NAD kinase 2, mitochondrial (NADK2) in Equus caballus

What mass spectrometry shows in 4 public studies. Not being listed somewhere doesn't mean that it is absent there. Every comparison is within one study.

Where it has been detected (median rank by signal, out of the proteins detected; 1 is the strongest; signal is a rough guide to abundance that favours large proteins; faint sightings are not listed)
right ventricle — no. 750 of 4600 (1 study)
left ventricle — no. 740 of 3600 (2 studies, 710 to 780)
left atrium — no. 810 of 3100 (3 studies, 640 to 1000)
right atrium — no. 1000 of 3900 (2 studies, 980 to 1100)
superficial digital flexor tendon — no. 2800 of 4600 (1 study)
deep digital flexor tendon — no. 2700 of 3900 (1 study)